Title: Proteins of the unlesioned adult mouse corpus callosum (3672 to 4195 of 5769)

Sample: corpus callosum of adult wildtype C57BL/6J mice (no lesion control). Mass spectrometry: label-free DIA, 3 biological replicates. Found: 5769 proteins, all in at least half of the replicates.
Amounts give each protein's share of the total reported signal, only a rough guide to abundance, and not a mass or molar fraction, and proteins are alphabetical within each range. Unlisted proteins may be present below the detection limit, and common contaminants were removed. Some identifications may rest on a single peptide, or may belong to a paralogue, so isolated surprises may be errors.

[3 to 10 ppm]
• Aasdhppt
• Abca6
• Abcb10
• Abcc4
• Abhd3
• Abi3
• Ablim3
• Acad10
• Acvr1b
• Adgrl2
• Adi1
• Adissp
• Agtpbp1
• Aifm3
• Ak8
• Akap10
• Aktip
• Aldh1l2
• Alg10b
• Amfr
• Anapc2
• Ankh
• Ankrd46
• Apc
• Apip
• Apod
• Arc
• Arhgap12
• Arhgef10
• Arl13b
• Arl5a
• Arnt2
• Arpc1b
• Arpp21
• Arxes1/Arxes2
• As3mt
• Asphd1
• Astn2
• Ate1
• Atg101
• Atg16l1
• Atg9a
• Atp2c1
• Atp6v1g3
• B3gat3
• Baiap3
• Bcam
• Bcap29
• Bcar1
• Bckdk
• Bclaf1
• Brk1
• Bud31
• Bzw2
• C1qtnf4
• C4b
• Cast
• Cav1
• Cavin1
• Cbarp
• Cbx1
• Ccdc127
• Ccdc88a
• Ccdc93
• Ccs
• Cd180
• Cd44
• Cd99l2
• Cdc42ep2
• Cers1
• Cers2
• Cert1
• Chat
• Chchd4
• Chmp1a
• Chrm1
• Ciao1
• Clcn4
• Clcn7
• Cldnd1
• Clic6
• Clns1a
• Cmc1
• Cmtr1
• Cnpy3
• Cog1
• Cog5
• Cog7
• Col4a1
• Commd3
• Commd5
• Cops7b
• Copz1
• Coq8a
• Coro6
• Cox20
• Cpsf3
• Cr1l
• Crot
• Csdc2
• Csmd2
• Csnk1g1
• Cstf2
• Ctnna3
• Ctps2
• Ctsf
• Ctsl
• Ctss
• Cyp2d26
• Cyp51a1
• D17h6s53e
• Dapk3
• Dcun1d3
• Dcxr
• Ddx39a
• Ddx46
• Dennd10
• Dglucy
• Dhcr7
• Dnajb5
• Dnajc19
• Dnal1
• Dr1
• Dtd2
• Dtx3
• Dusp14
• Edc3
• Edil3
• Eif1b
• Eif2b1
• Elac2
• Elfn1
• Elp6
• Epb41
• Eps8
• Eps8l2
• Erlin1
• Evi5l
• Faf1
• Fam151b
• Fam171a1
• Fam241b
• Fam81a
• Fbll1
• Fbxl15
• Fbxo21
• Fbxo6
• Fgfr1op2
• Fgg
• Fkbp1b
• Frmd8
• Fxr2
• Gabra2
• Gabra3
• Gabra4
• Galc
• Gale
• Gc
• Gjc2
• Gjc3
• Glyr1
• Gns
• Golga2
• Golga3
• Golph3
• Gosr2
• Gpr162
• Grik3
• Grk6
• Grsf1
• Gusb
• H3c2
• Hacd2
• Hars2
• Heatr1
• Hecw1
• Higd1a
• Hikeshi
• Hmbs
• Hmga1
• Hmgb3
• Homer3
• Hpx
• Hsd17b7
• Hspa12b
• Ica1
• Ids
• Ift22
• Iglon5
• Igsf9b
• Il1rapl1
• Ildr2
• Ilkap
• Insr
• Ip6k1
• Ipo11
• Isca1
• Itga6
• Jagn1
• Jakmip3
• Jam2
• Jcad
• Jmjd1c
• Jpt1
• Kcmf1
• Kcnj6
• Kit
• Kndc1
• Kng1
• Krt19
• Lama5
• Lamtor4
• Larp6
• Lemd3
• Limd2
• Lims1
• Lipe
• Lman2l
• Lmbrd2
• Lpcat1
• Lrfn2
• Lrp1b
• Lrrc73
• Lrrc75a
• Lrrc8b
• Lrrfip1
• Lrsam1
• Lsm12
• Lsm14b
• Lynx1
• Lyrm7
• Lysmd1
• Lysmd2
• Lyst
• Lzts1
• Magi3
• Mal
• Mapk9
• Matn4
• Mavs
• Mbd3
• Mboat2
• Mdga2
• Mgst1
• Micall1
• Mien1
• Mix23
• Mlip
• Mmgt1
• Mmp17
• Mpdz
• Mrpl18
• Mrpl19
• Mrpl2
• Mrpl20
• Mrpl21
• Mrpl22
• Mrpl23
• Mrpl37
• Mrpl38
• Mrpl40
• Mrpl41
• Mrpl43
• Mrpl45
• Mrpl46
• Mrpl53
• Mrps16
• Mrps17
• Mrps24
• Mrps26
• Mrps28
• Mrps31
• Mrs2
• Msi2
• Msmo1
• mt-Nd3
• Mta2
• Mterf2
• Mtif2
• Mtrex
• Mvd
• Mvk
• Mvp
• Mybpc2
• Mycbp2
• Myl4
• Myof
• Naa10
• Naa50
• Nacad
• Nanp
• Nap1l5
• Nbas
• Ncoa7
• Ndufaf3
• Ndufaf7
• Nek7
• Nek9
• Nemf
• Nfia
• Nhlrc2
• Nhsl2
• Nkiras1
• Nolc1
• Nrip2
• Nrn1
• Nsun7
• Ntmt1
• Nubpl
• Nudt18
• Nup107
• Nup133
• Nup160
• Nup62
• Nup85
• Nyap2
• Odr4
• Ogfr
• Ogfrl1
• Olfm2
• Osbpl10
• Otud7b
• Oxsm
• Palmd
• Pals1
• Paqr4
• Pars2
• Pdcd4
• Pds5b
• Pdzd8
• Penk
• Pfdn5
• Pgm2
• Phka1
• Phospho1
• Pih1d1
• Pip4p1
• Plcb3
• Plcb4
• Plekha1
• Plppr1
• Plscr3
• Pmm2
• Pnkd
• Poldip3
• Polr2b
• Ppig
• Ppil1
• Ppp1r1a
• Prkab2
• Prpf31
• Prpf4
• Prpf6
• Prph
• Psmb8
• Pten
• Ptprj
• Pum1
• Pycard
• Pygl
• Rab24
• Rad21
• Rapgefl1
• Rasgef1a
• Rbfox3
• Rbm12
• Rbmx
• Rcan1
• Rgs12
• Rgs8
• Rims2
• Rit2
• Rmdn1
• Rnaset2a/Rnaset2b
• Rnf170
• Rnf7
• Rnps1
• Romo1
• Rpl22l1
• Rpl34
• Rpl39
• Rprd1a
• Rprd1b
• Rps27l
• Rtl8b
• Rwdd4
• S100a13
• S1pr5
• Scaf4
• Scamp4
• Scn3b
• Sco1
• Scrg1
• Scrib
• Scyl1
• Sdc3
• Sdf2
• Sec11c
• Sec24a
• Selenom
• Sephs2
• Serinc5
• Serpina1e
• Sf3b6
• Sh3bp1
• Shisa9
• Shoc2
• Skic2
• Slc12a6
• Slc20a1
• Slc22a4
• Slc25a14
• Slc25a33
• Slc25a35
• Slc25a44
• Slc29a1
• Slc7a10
• Slc7a2
• Slitrk5
• Smad1
• Smarce1
• Smurf1
• Snapin
• Snrk
• Snrpc
• Snrpf
• Snw1
• Snx18
• Snx32
• Spg7
• Sphkap
• Spock2
• Spon1
• Spred1
• Spry2
• Srp14
• Srpra
• Srsf11
• Srsf6
• Stk25
• Stmn3
• Stx5
• Supt5h
• Syt6
• Tada2a
• Tanc1
• Taok3
• Tapt1
• Tbc1d10a
• Tbca
• Tbl1xr1
• Tenm1
• Tgfbrap1
• Thtpa
• Timm17b
• Timmdc1
• Tmed2
• Tmed4
• Tmem167a
• Tmem38a
• Tmem50b
• Tnfrsf21
• Tor1aip1
• Tprkb
• Trappc2l
• Tspyl4
• Ttc19
• Ttc39b
• Ttc9b
• Ttc9c
• Tusc2
• Txndc9
• Tyro3
• U2surp
• Ubac1
• Ubac2
• Ubap2
• Ube2d1
• Ube2e3
• Ube2g1
• Ube2h
• Ube2j1
• Ubqln4
• Ubr3
• Ubtf
• Uckl1
• Ugt1a6
• Ulk3
• Unc119
• Urm1
• Uros
• Usp32
• Usp46
• Utrn
• Vars2
• Vasp
• Vmn1r54
• Vps39
• Vps41
• Washc2
• Wbp11
• Wdr45
• Wdsub1
• Xkr4
• Xrn1
• Xrn2
• Ybx1
• Yif1b
• Yipf5
• Ythdf1
• Ythdf3
• Zbtb8os
• Zdhhc5
• Zfand2b
• Znrd2
• Zswim8
• Zyx

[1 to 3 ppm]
• Borcs5
• Lars2
• Matk
• Naa35
• Pik3cb
• Tph2
• Usp13